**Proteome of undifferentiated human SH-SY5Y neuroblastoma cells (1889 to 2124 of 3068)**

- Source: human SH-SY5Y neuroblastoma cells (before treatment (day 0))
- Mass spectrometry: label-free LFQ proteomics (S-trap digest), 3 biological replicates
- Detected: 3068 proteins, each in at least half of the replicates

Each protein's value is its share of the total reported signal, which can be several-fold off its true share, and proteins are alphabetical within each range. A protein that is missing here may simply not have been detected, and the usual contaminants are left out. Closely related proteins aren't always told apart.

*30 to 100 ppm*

| Gene name | Protein |
| --- | --- |
| ABHD10 | Palmitoyl-protein thioesterase ABHD10, mitochondrial |
| ABHD11 | sn-1-specific diacylglycerol lipase ABHD11 |
| ACBD3 | Golgi resident protein GCP60 |
| ACOT2/ACOT1/ACOT6 | Acyl-coenzyme A thioesterase 2, mitochondrial |
| ACSL1 | Long-chain-fatty-acid--CoA ligase 1 |
| AFG3L2 | Mitochondrial inner membrane m-AAA protease component AFG3L2 |
| AHNAK | Neuroblast differentiation-associated protein AHNAK |
| AKT1 | RAC-alpha serine/threonine-protein kinase |
| ALDH16A1 | Aldehyde dehydrogenase family 16 member A1 |
| ALDH6A1 | Methylmalonate-semialdehyde/malonate-semialdehyde dehydrogenase [acylating], mitochondrial |
| ALG5 | Dolichyl-phosphate beta-glucosyltransferase |
| AMPD2 | AMP deaminase 2 |
| ANXA2 | Annexin A2 |
| ANXA7 | Annexin A7 |
| AP1M1/AP1M2 | AP-1 complex subunit mu-1 |
| AP3B1 | AP-3 complex subunit beta-1 |
| AP3B2 | AP-3 complex subunit beta-2 |
| AP3M1 | AP-3 complex subunit mu-1 |
| ARHGEF2 | Rho guanine nucleotide exchange factor 2 |
| ARMC1 | Armadillo repeat-containing protein 1 |
| AS3MT | Arsenite methyltransferase |
| ASF1A | Histone chaperone ASF1A |
| ATL2 | Atlastin-2 |
| ATP6V1D | V-type proton ATPase subunit D |
| BCKDHA | 2-oxoisovalerate dehydrogenase subunit alpha, mitochondrial |
| CAMK2D | Calcium/calmodulin-dependent protein kinase type II subunit delta |
| CD276 | CD276 antigen |
| CDC73 | Parafibromin |
| CDK2 | Cyclin-dependent kinase 2 |
| CFAP20 | Cilia- and flagella-associated protein 20 |
| CGGBP1 | CGG triplet repeat-binding protein 1 |
| CHGB | Secretogranin-1 |
| CHMP4B | Charged multivesicular body protein 4b |
| CLASP1 | CLIP-associating protein 1 |
| CLPP | ATP-dependent Clp protease proteolytic subunit, mitochondrial |
| CLPX | ATP-dependent clpX-like chaperone, mitochondrial |
| COPZ1 | Coatomer subunit zeta-1 |
| CPLX2 | Complexin-2 |
| CPSF1 | Cleavage and polyadenylation specificity factor subunit 1 |
| CRNKL1 | Crooked neck-like protein 1 |
| CSNK1A1/CSNK1A1L | Casein kinase I isoform alpha |
| CTCF | Transcriptional repressor CTCF |
| CYFIP2 | Cytoplasmic FMR1-interacting protein 2 |
| DCAF13 | DDB1- and CUL4-associated factor 13 |
| DCAKD | Dephospho-CoA kinase domain-containing protein |
| DCK | Deoxycytidine kinase |
| DCTN4 | Dynactin subunit 4 |
| DDX50 | ATP-dependent RNA helicase DDX50 |
| DERL1 | Derlin-1 |
| DHPS | Deoxyhypusine synthase |
| DHX36 | ATP-dependent DNA/RNA helicase DHX36 |
| DNAJC10 | DnaJ homolog subfamily C member 10 |
| DNM1 | Dynamin-1 |
| DNMT3A/DNMT3B | DNA (cytosine-5)-methyltransferase 3A |
| DNPEP | Aspartyl aminopeptidase |
| DUSP12 | Dual specificity protein phosphatase 12 |
| ELP1 | Elongator complex protein 1 |
| ELP2 | Elongator complex protein 2 |
| EMC1 | ER membrane protein complex subunit 1 |
| EPM2AIP1 | EPM2A-interacting protein 1 |
| EXOC3 | Exocyst complex component 3 |
| EXOC7 | Exocyst complex component 7 |
| EXOSC10 | Exosome complex component 10 |
| FAM120A/FAM120A2P | Constitutive coactivator of PPAR-gamma-like protein 1 |
| FANCD2 | Fanconi anemia group D2 protein |
| FIP1L1 | Pre-mRNA 3'-end-processing factor FIP1 |
| FKBP8 | Peptidyl-prolyl cis-trans isomerase FKBP8 |
| FLAD1 | FAD synthase |
| GADD45GIP1 | Large ribosomal subunit protein mL64 |
| GAMT | Guanidinoacetate N-methyltransferase |
| GBA1 | Lysosomal acid glucosylceramidase |
| GFUS | GDP-L-fucose synthase |
| GLB1 | Beta-galactosidase |
| GNAQ | Guanine nucleotide-binding protein G(q) subunit alpha |
| GNL1 | Guanine nucleotide-binding protein-like 1 |
| GOLIM4 | Golgi integral membrane protein 4 |
| GOLT1B | Vesicle transport protein GOT1B |
| GPSM1 | G-protein-signaling modulator 1 |
| GPX1 | Glutathione peroxidase 1 |
| GPX7 | Glutathione peroxidase 7 |
| GRK3 | G protein-coupled receptor kinase 3 |
| GSK3B | Glycogen synthase kinase-3 beta |
| GSN/DNAI7 | Gelsolin |
| GSTK1 | Glutathione S-transferase kappa 1 |
| GTPBP1 | GTP-binding protein 1 |
| HGS | Hepatocyte growth factor-regulated tyrosine kinase substrate |
| HK2/HK3 | Hexokinase-2 |
| HMG20A | High mobility group protein 20A |
| HMGCS1/HMGCS2 | Hydroxymethylglutaryl-CoA synthase, cytoplasmic |
| HTATSF1 | 17S U2 SnRNP complex component HTATSF1 |
| HTT | Huntingtin |
| HYPK | Huntingtin-interacting protein K |
| IDH3B | Isocitrate dehydrogenase [NAD] subunit beta, mitochondrial |
| ILKAP | Integrin-linked kinase-associated serine/threonine phosphatase 2C |
| ILVBL | 2-hydroxyacyl-CoA lyase 2 |
| IVD | Isovaleryl-CoA dehydrogenase, mitochondrial |
| JMJD6 | Bifunctional arginine demethylase and lysyl-hydroxylase JMJD6 |
| KCTD12/KCTD16/KCTD8 | BTB/POZ domain-containing protein KCTD12 |
| L1CAM | Neural cell adhesion molecule L1 |
| LIG3 | DNA ligase 3 |
| LSM6 | U6 snRNA-associated Sm-like protein LSm6 |
| MAOA | Amine oxidase [flavin-containing] A |
| METTL13 | eEF1A lysine and N-terminal methyltransferase |
| MFF | Mitochondrial fission factor |
| MMS19 | MMS19 nucleotide excision repair protein homolog |
| MRPL1 | Large ribosomal subunit protein uL1m |
| MRPL11 | Large ribosomal subunit protein uL11m |
| MRPL16 | Large ribosomal subunit protein uL16m |
| MRPL2 | Large ribosomal subunit protein uL2m |
| MRPL24 | Large ribosomal subunit protein uL24m |
| MRPL38 | Large ribosomal subunit protein mL38 |
| MRPL47 | Large ribosomal subunit protein uL29m |
| MRPL53 | Large ribosomal subunit protein mL53 |
| MRPS16 | Small ribosomal subunit protein bS16m |
| MRPS35 | Small ribosomal subunit protein mS35 |
| MTCL3 | Microtubule cross-linking factor 3 |
| MTX2 | Metaxin-2 |
| MYO1C | Unconventional myosin-Ic |
| NCAPG2 | Condensin-2 complex subunit G2 |
| NCDN | Neurochondrin |
| NDUFA12 | NADH dehydrogenase [ubiquinone] 1 alpha subcomplex subunit 12 |
| NDUFB11 | NADH dehydrogenase [ubiquinone] 1 beta subcomplex subunit 11, mitochondrial |
| NDUFB6 | NADH dehydrogenase [ubiquinone] 1 beta subcomplex subunit 6 |
| NDUFB9 | NADH dehydrogenase [ubiquinone] 1 beta subcomplex subunit 9 |
| NDUFV2 | NADH dehydrogenase [ubiquinone] flavoprotein 2, mitochondrial |
| NELFA | Negative elongation factor A |
| NELFE | Negative elongation factor E |
| NHLRC2 | NHL repeat-containing protein 2 |
| NIFK | MKI67 FHA domain-interacting nucleolar phosphoprotein |
| NIP7 | 60S ribosome subunit biogenesis protein NIP7 homolog |
| NIPSNAP3A | Protein NipSnap homolog 3A |
| NME4 | Nucleoside diphosphate kinase, mitochondrial |
| NOL11 | Nucleolar protein 11 |
| NOL6 | Nucleolar protein 6 |
| NOL7 | U3 small nucleolar RNA-associated protein NOL7 |
| NOVA2 | RNA-binding protein Nova-2 |
| NRBP1 | Nuclear receptor-binding protein |
| NT5C2 | Cytosolic purine 5'-nucleotidase |
| NUP153 | Nuclear pore complex protein Nup153 |
| NUP160 | Nuclear pore complex protein Nup160 |
| NUP188 | Nucleoporin NUP188 |
| NUP37 | Nucleoporin Nup37 |
| NUP88 | Nuclear pore complex protein Nup88 |
| OCIAD2 | OCIA domain-containing protein 2 |
| OGDH | 2-oxoglutarate dehydrogenase complex component E1 |
| OSBP | Oxysterol-binding protein 1 |
| PAK4/PAK5 | Serine/threonine-protein kinase PAK 4 |
| PBDC1 | Protein PBDC1 |
| PDXK | Pyridoxal kinase |
| PDXP | Chronophin |
| PEA15 | Astrocytic phosphoprotein PEA-15 |
| PGM3 | Phosphoacetylglucosamine mutase |
| PHIP/BRWD1 | PH-interacting protein |
| PITHD1 | PITH domain-containing protein 1 |
| PLPBP | Pyridoxal phosphate homeostasis protein |
| PNPT1 | Polyribonucleotide nucleotidyltransferase 1, mitochondrial |
| POLDIP2 | Polymerase delta-interacting protein 2 |
| POLDIP3 | Polymerase delta-interacting protein 3 |
| POLR2A | DNA-directed RNA polymerase II subunit RPB1 |
| PPA2 | Inorganic pyrophosphatase 2, mitochondrial |
| PPP1R7 | Protein phosphatase 1 regulatory subunit 7 |
| PRKAR1A | cAMP-dependent protein kinase type I-alpha regulatory subunit |
| PRKAR2A | cAMP-dependent protein kinase type II-alpha regulatory subunit |
| PRORP | Mitochondrial ribonuclease P catalytic subunit |
| PSMD5 | 26S proteasome non-ATPase regulatory subunit 5 |
| PTPN23 | Tyrosine-protein phosphatase non-receptor type 23 |
| PUM1 | Pumilio homolog 1 |
| PURB | Transcriptional regulator protein Pur-beta |
| PWP2 | Periodic tryptophan protein 2 homolog |
| RAB2B | Ras-related protein Rab-2B |
| RAB3D | Ras-related protein Rab-3D |
| RAB5A | Ras-related protein Rab-5A |
| RASA4 | Ras GTPase-activating protein 4 |
| RBM15 | RNA-binding protein 15 |
| RBX1 | E3 ubiquitin-protein ligase RBX1 |
| RFC2 | Replication factor C subunit 2 |
| RIMOC1 | RAB7A-interacting MON1-CCZ1 complex subunit 1 |
| RNASEH2A | Ribonuclease H2 subunit A |
| RPH3A | Rabphilin-3A |
| RPL7L1 | Ribosomal protein uL30-like |
| RSF1 | Remodeling and spacing factor 1 |
| SAP30BP | SAP30-binding protein |
| SARM1 | NAD(+) hydrolase SARM1 |
| SCRIB/LRRC1 | Protein scribble homolog |
| SDF2 | Stromal cell-derived factor 2 |
| SEC23A | Protein transport protein Sec23A |
| SEC24D | Protein transport protein Sec24D |
| SF3B5 | Splicing factor 3B subunit 5 |
| SF3B6 | Splicing factor 3B subunit 6 |
| SGPL1 | Sphingosine-1-phosphate lyase 1 |
| SH3GLB1 | Endophilin-B1 |
| SLC25A20 | Mitochondrial carnitine/acylcarnitine carrier protein |
| SLC25A22/SLC25A18 | Mitochondrial glutamate carrier 1 |
| SLC6A2 | Sodium-dependent noradrenaline transporter |
| SMARCD2 | SWI/SNF-related matrix-associated actin-dependent regulator of chromatin subfamily D member 2 |
| SON | Protein SON |
| SPC25 | Kinetochore protein Spc25 |
| SRC/YES1/FYN/… | Proto-oncogene tyrosine-protein kinase Src |
| SRSF11 | Serine/arginine-rich splicing factor 11 |
| SRSF4 | Serine/arginine-rich splicing factor 4 |
| STAG2/STAG3 | Cohesin subunit SA-2 |
| STAM | Signal transducing adapter molecule 1 |
| STK24 | Serine/threonine-protein kinase 24 |
| STX12 | Syntaxin-12 |
| SYAP1 | Synapse-associated protein 1 |
| SYNE2 | Nesprin-2 |
| TBL1XR1/TBL1Y/TBL1X | F-box-like/WD repeat-containing protein TBL1XR1 |
| THOC3 | THO complex subunit 3 |
| THUMPD3 | tRNA (guanine(6)-N(2))-methyltransferase THUMP3 |
| TLE3/TLE2 | Transducin-like enhancer protein 3 |
| TMEM126A | Transmembrane protein 126A |
| TMEM263 | Transmembrane protein 263 |
| TMX1 | Thioredoxin-related transmembrane protein 1 |
| TMX3 | Protein disulfide-isomerase TMX3 |
| TOMM34 | Mitochondrial import receptor subunit TOM34 |
| TPD52 | Tumor protein D52 |
| TPP1 | Tripeptidyl-peptidase 1 |
| TRMT61A | tRNA (adenine(58)-N(1))-methyltransferase catalytic subunit TRMT61A |
| TSPYL5 | Testis-specific Y-encoded-like protein 5 |
| TTC4 | Tetratricopeptide repeat protein 4 |
| TWF1 | Twinfilin-1 |
| TXNDC9 | Thioredoxin domain-containing protein 9 |
| UBE3A | Ubiquitin-protein ligase E3A |
| UBR5 | E3 ubiquitin-protein ligase UBR5 |
| UGDH | UDP-glucose 6-dehydrogenase |
| USP10 | Ubiquitin carboxyl-terminal hydrolase 10 |
| USP48 | Ubiquitin carboxyl-terminal hydrolase 48 |
| USP9X/USP9Y | Ubiquitin carboxyl-terminal hydrolase 9X |
| UTP14A | U3 small nucleolar RNA-associated protein 14 homolog A |
| VPS4A | Vacuolar protein sorting-associated protein 4A |
| WASF2/WASF3 | Actin-binding protein WASF2 |
| XRCC1 | DNA repair protein XRCC1 |
| ZC3H15 | Zinc finger CCCH domain-containing protein 15 |
| ZC3HAV1 | Zinc finger CCCH-type antiviral protein 1 |
| ZMAT2 | Zinc finger matrin-type protein 2 |
| ZNF326 | DBIRD complex subunit ZNF326 |